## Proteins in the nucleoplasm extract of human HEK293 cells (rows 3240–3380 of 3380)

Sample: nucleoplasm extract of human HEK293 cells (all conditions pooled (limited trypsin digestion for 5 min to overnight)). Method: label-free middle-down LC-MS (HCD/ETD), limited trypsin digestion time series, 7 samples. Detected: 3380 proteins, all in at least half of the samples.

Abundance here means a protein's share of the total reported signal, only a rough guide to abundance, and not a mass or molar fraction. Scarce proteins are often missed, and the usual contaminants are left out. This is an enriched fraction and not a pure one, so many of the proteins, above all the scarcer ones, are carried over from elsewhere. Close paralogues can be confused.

- Glomulin (GLMN): 3.2 ppm, detected in 5 of 7
- NAD-dependent protein deacetylase sirtuin-3, mitochondrial (SIRT3): 3.2 ppm, detected in 4 of 7
- Glutamine--fructose-6-phosphate aminotransferase [isomerizing] 1 (GFPT1): 3.2 ppm, detected in 4 of 7
- TBC1 domain family member 4 (TBC1D4): 3.2 ppm, detected in 5 of 7
- Soluble lamin-associated protein of 75 kDa (FAM169A): 3.1 ppm, detected in 5 of 7
- Thyroid receptor-interacting protein 6 (TRIP6): 3.1 ppm, detected in 4 of 7
- Mesencephalic astrocyte-derived neurotrophic factor (MANF): 3.1 ppm, detected in 4 of 7
- Mediator of RNA polymerase II transcription subunit 15 (MED15): 3.1 ppm, detected in 4 of 7
- Guanine nucleotide-binding protein G(q) subunit alpha (GNAQ): 3.1 ppm, detected in 4 of 7
- Pseudouridylate synthase 7 homolog (PUS7): 3.1 ppm, detected in 5 of 7
- CD2-associated protein (CD2AP): 3 ppm, detected in 4 of 7
- General transcription and DNA repair factor IIH helicase/translocase subunit XPB (ERCC3): 3 ppm, detected in 4 of 7
- Serum paraoxonase/arylesterase 2 (PON2): 3 ppm, detected in 4 of 7
- Probable bifunctional dTTP/UTP pyrophosphatase/methyltransferase protein (ASMTL): 3 ppm, detected in 5 of 7
- Integrator complex subunit 10 (INTS10): 3 ppm, detected in 5 of 7
- Receptor-type tyrosine-protein phosphatase alpha (PTPRA): 2.9 ppm, detected in 5 of 7
- Phosphatidylinositol 4-phosphate 3-kinase C2 domain-containing subunit alpha (PIK3C2A): 2.9 ppm, detected in 6 of 7
- Ribonucleoside-diphosphate reductase large subunit (RRM1): 2.9 ppm, detected in 4 of 7
- ATP-dependent 6-phosphofructokinase, muscle type (PFKM): 2.9 ppm, detected in 4 of 7
- Prolyl endopeptidase (PREP): 2.9 ppm, detected in 4 of 7
- RWD domain-containing protein 1 (RWDD1): 2.9 ppm, detected in 4 of 7
- Zinc finger protein 48 (ZNF48): 2.9 ppm, detected in 5 of 7
- BRISC and BRCA1-A complex member 1 (BABAM1): 2.9 ppm, detected in 4 of 7
- ATP synthase subunit s, mitochondrial (DMAC2L): 2.9 ppm, detected in 5 of 7
- Lethal(3)malignant brain tumor-like protein 2 (L3MBTL2): 2.9 ppm, detected in 6 of 7
- Spindlin interactor and repressor of chromatin-binding protein (SPINDOC): 2.9 ppm, detected in 5 of 7
- MAU2 chromatid cohesion factor homolog (MAU2): 2.9 ppm, detected in 5 of 7
- DNA primase large subunit (PRIM2): 2.8 ppm, detected in 4 of 7
- Integrator complex subunit 6 (INTS6): 2.8 ppm, detected in 5 of 7
- Dynamin-1-like protein (DNM1L): 2.8 ppm, detected in 4 of 7
- Aspartyl aminopeptidase (DNPEP): 2.8 ppm, detected in 5 of 7
- Zinc finger protein 143 (ZNF143): 2.8 ppm, detected in 6 of 7
- RING1 and YY1-binding protein (RYBP): 2.8 ppm, detected in 4 of 7
- E3 ubiquitin-protein ligase Midline-1 (MID1): 2.8 ppm, detected in 5 of 7
- Mediator of RNA polymerase II transcription subunit 4 (MED4): 2.8 ppm, detected in 4 of 7
- Vesicle transport through interaction with t-SNAREs homolog 1A (VTI1A): 2.8 ppm, detected in 4 of 7
- HEAT repeat-containing protein 3 (HEATR3): 2.7 ppm, detected in 4 of 7
- AT-rich interactive domain-containing protein 5B (ARID5B): 2.7 ppm, detected in 5 of 7
- Transcription initiation factor TFIID subunit 5 (TAF5): 2.7 ppm, detected in 4 of 7
- Centromere protein H (CENPH): 2.7 ppm, detected in 4 of 7
- DnaJ homolog subfamily A member 3, mitochondrial (DNAJA3): 2.7 ppm, detected in 4 of 7
- Heat shock 70 kDa protein 13 (HSPA13): 2.7 ppm, detected in 4 of 7
- 18S rRNA (guanine-N(7))-methyltransferase (BUD23): 2.7 ppm, detected in 4 of 7
- Tyrosine-protein phosphatase non-receptor type 13 (PTPN13): 2.7 ppm, detected in 5 of 7
- Cytochrome c oxidase assembly protein COX11, mitochondrial (COX11): 2.7 ppm, detected in 4 of 7
- Ras-related protein R-Ras (RRAS): 2.7 ppm, detected in 5 of 7
- Zinc finger protein 281 (ZNF281): 2.7 ppm, detected in 4 of 7
- Glutamate--cysteine ligase regulatory subunit (GCLM): 2.6 ppm, detected in 5 of 7
- LIM domain-containing protein 2 (LIMD2): 2.6 ppm, detected in 4 of 7
- Homeobox protein SIX1 (SIX1/SIX2): 2.6 ppm, detected in 5 of 7
- Protein O-glucosyltransferase 1 (POGLUT1): 2.6 ppm, detected in 6 of 7
- mRNA-decapping enzyme 1A (DCP1A): 2.6 ppm, detected in 5 of 7
- NPC intracellular cholesterol transporter 2 (NPC2): 2.6 ppm, detected in 4 of 7
- Nischarin (NISCH): 2.5 ppm, detected in 4 of 7
- Caspase activity and apoptosis inhibitor 1 (CAAP1): 2.5 ppm, detected in 4 of 7
- Fibronectin type III and SPRY domain-containing protein 1 (FSD1): 2.5 ppm, detected in 4 of 7
- Oxysterol-binding protein-related protein 11 (OSBPL11): 2.5 ppm, detected in 4 of 7
- Proteasome subunit alpha type-3 (PSMA3): 2.5 ppm, detected in 4 of 7
- Glycerol-3-phosphate dehydrogenase 1-like protein (GPD1L): 2.5 ppm, detected in 4 of 7
- Inhibitor of growth protein 1 (ING1): 2.5 ppm, detected in 4 of 7
- Nucleolus and neural progenitor protein (NEPRO): 2.5 ppm, detected in 4 of 7
- CXXC-type zinc finger protein 1 (CXXC1): 2.4 ppm, detected in 6 of 7
- Neuropilin-1 (NRP1): 2.4 ppm, detected in 5 of 7
- Serine/threonine-protein phosphatase 2A activator (PTPA): 2.4 ppm, detected in 5 of 7
- tRNA (guanine(37)-N(1))-methyltransferase (TRMT5): 2.4 ppm, detected in 5 of 7
- Ras-related protein Rab-23 (RAB23): 2.4 ppm, detected in 4 of 7
- Ribonuclease P protein subunit p25-like protein (RPP25L): 2.4 ppm, detected in 6 of 7
- Zinc finger protein RFP (TRIM27): 2.4 ppm, detected in 5 of 7
- Transcriptional regulator protein Pur-beta (PURB): 2.4 ppm, detected in 4 of 7
- Glucosamine 6-phosphate N-acetyltransferase (GNPNAT1): 2.3 ppm, detected in 4 of 7
- Mitochondrial carnitine/acylcarnitine carrier protein (SLC25A20): 2.3 ppm, detected in 5 of 7
- 14 kDa phosphohistidine phosphatase (PHPT1): 2.3 ppm, detected in 4 of 7
- Protein numb homolog (NUMB): 2.3 ppm, detected in 4 of 7
- B-cell lymphoma/leukemia 10 (BCL10): 2.3 ppm, detected in 4 of 7
- Nucleus accumbens-associated protein 1 (NACC1): 2.3 ppm, detected in 5 of 7
- Metaxin-3 (MTX3): 2.3 ppm, detected in 5 of 7
- Metalloendopeptidase OMA1, mitochondrial (OMA1): 2.3 ppm, detected in 5 of 7
- Protein OS-9 (OS9): 2.3 ppm, detected in 5 of 7
- Proteasome subunit alpha type-2 (PSMA2): 2.3 ppm, detected in 4 of 7
- Endophilin-B2 (SH3GLB2): 2.2 ppm
- Nicastrin (NCSTN): 2.2 ppm, detected in 4 of 7
- Phosphatidylinositol transfer protein alpha isoform (PITPNA): 2.2 ppm, detected in 6 of 7
- Protein phosphatase 1 regulatory subunit 14C (PPP1R14C): 2.2 ppm, detected in 4 of 7
- Ribose-phosphate pyrophosphokinase 2 (PRPS2): 2.2 ppm, detected in 6 of 7
- Ubiquitin carboxyl-terminal hydrolase 9X (USP9X): 2.1 ppm, detected in 5 of 7
- Cilia- and flagella-associated protein 20 (CFAP20): 2.1 ppm, detected in 4 of 7
- Poly [ADP-ribose] polymerase 2 (PARP2): 2.1 ppm, detected in 5 of 7
- Complex I assembly factor TMEM126B, mitochondrial (TMEM126B): 2.1 ppm, detected in 4 of 7
- Aspartate aminotransferase, mitochondrial (GOT2): 2.1 ppm, detected in 4 of 7
- Casein kinase I isoform alpha (CSNK1A1): 2.1 ppm, detected in 4 of 7
- Ubiquitin carboxyl-terminal hydrolase 11 (USP11): 2.1 ppm, detected in 4 of 7
- N-alpha-acetyltransferase 25, NatB auxiliary subunit (NAA25): 2.1 ppm, detected in 5 of 7
- Receptor-type tyrosine-protein phosphatase kappa (PTPRK): 2.1 ppm, detected in 5 of 7
- RING-box protein 2 (RNF7): 2 ppm, detected in 4 of 7
- UPF0461 protein C5orf24 (C5orf24): 2 ppm, detected in 5 of 7
- Choline-phosphate cytidylyltransferase A (PCYT1A): 2 ppm, detected in 4 of 7
- Unhealthy ribosome biogenesis protein 2 homolog (URB2): 2 ppm, detected in 4 of 7
- Transcriptional adapter 2-beta (TADA2B): 1.9 ppm, detected in 5 of 7
- Regulatory factor X-associated protein (RFXAP): 1.9 ppm, detected in 5 of 7
- NCK-interacting protein with SH3 domain (NCKIPSD): 1.9 ppm, detected in 5 of 7
- Serine/threonine-protein kinase PAK 1 (PAK1): 1.9 ppm, detected in 5 of 7
- GMP reductase 2 (GMPR2): 1.9 ppm, detected in 4 of 7
- Condensin-2 complex subunit H2 (NCAPH2): 1.9 ppm, detected in 5 of 7
- 2-iminobutanoate/2-iminopropanoate deaminase (RIDA): 1.8 ppm, detected in 4 of 7
- Trafficking protein particle complex subunit 3 (TRAPPC3): 1.8 ppm, detected in 4 of 7
- E3 SUMO-protein ligase PIAS2 (PIAS2): 1.8 ppm, detected in 4 of 7
- DnaJ homolog subfamily C member 13 (DNAJC13): 1.8 ppm, detected in 4 of 7
- 3'-5' exoribonuclease 1 (ERI1): 1.8 ppm, detected in 6 of 7
- Long-chain-fatty-acid--CoA ligase 4 (ACSL4): 1.7 ppm, detected in 5 of 7
- Dolichol-phosphate mannosyltransferase subunit 3 (DPM3): 1.7 ppm, detected in 4 of 7
- Histone-lysine N-methyltransferase 2B (KMT2B): 1.7 ppm, detected in 4 of 7
- Polycomb group RING finger protein 1 (PCGF1): 1.7 ppm, detected in 4 of 7
- NAD(P)H oxidoreductase RTN4IP1, mitochondrial (RTN4IP1): 1.7 ppm, detected in 4 of 7
- Sulfhydryl oxidase 2 (QSOX2): 1.6 ppm, detected in 4 of 7
- Regulator of microtubule dynamics protein 1 (RMDN1): 1.6 ppm, detected in 4 of 7
- Condensin-2 complex subunit G2 (NCAPG2): 1.6 ppm, detected in 5 of 7
- Zinc finger protein ZIC 5 (ZIC5): 1.6 ppm, detected in 4 of 7
- Voltage-dependent calcium channel subunit alpha-2/delta-2 (CACNA2D2): 1.5 ppm, detected in 4 of 7
- Zinc finger protein OZF (ZNF146): 1.5 ppm, detected in 5 of 7
- Protein FAM8A1 (FAM8A1): 1.5 ppm, detected in 5 of 7
- LIM domain-containing protein 1 (LIMD1): 1.5 ppm, detected in 5 of 7
- FERM, ARHGEF and pleckstrin domain-containing protein 2 (FARP2): 1.5 ppm, detected in 5 of 7
- Centromere protein N (CENPN): 1.5 ppm, detected in 4 of 7
- Egl nine homolog 1 (EGLN1): 1.4 ppm, detected in 4 of 7
- Target of rapamycin complex subunit LST8 (MLST8): 1.4 ppm, detected in 5 of 7
- AP-3 complex subunit sigma-1 (AP3S1): 1.4 ppm, detected in 4 of 7
- Zinc finger protein with KRAB and SCAN domains 8 (ZKSCAN8): 1.4 ppm, detected in 5 of 7
- mRNA-capping enzyme (RNGTT): 1.3 ppm, detected in 4 of 7
- Endoplasmic reticulum-Golgi intermediate compartment protein 2 (ERGIC2): 1.3 ppm, detected in 4 of 7
- Hyccin (HYCC1): 1.3 ppm, detected in 5 of 7
- RNA-binding protein with multiple splicing 2 (RBPMS2/RBPMS): 1.2 ppm, detected in 4 of 7
- Golgi membrane protein 1 (GOLM1): 1.2 ppm, detected in 4 of 7
- Immunoglobulin superfamily member 8 (IGSF8): 1.2 ppm, detected in 5 of 7
- DNA-directed RNA polymerase III subunit RPC6 (POLR3F): 1.1 ppm, detected in 5 of 7
- Transmembrane 9 superfamily member 1 (TM9SF1): 1.1 ppm, detected in 4 of 7
- Dynactin subunit 4 (DCTN4): 1.1 ppm, detected in 4 of 7
- GTPase-activating protein and VPS9 domain-containing protein 1 (GAPVD1): 1.1 ppm, detected in 4 of 7
- Cystatin-B (CSTB): 0.96 ppm, detected in 4 of 7
- Transcription factor AP-4 (TFAP4): 0.87 ppm, detected in 4 of 7
- Ubiquitin-conjugating enzyme E2 Q1 (UBE2Q1): 0.8 ppm, detected in 4 of 7
- 2-hydroxyacyl-CoA lyase 1 (HACL1): 0.78 ppm, detected in 4 of 7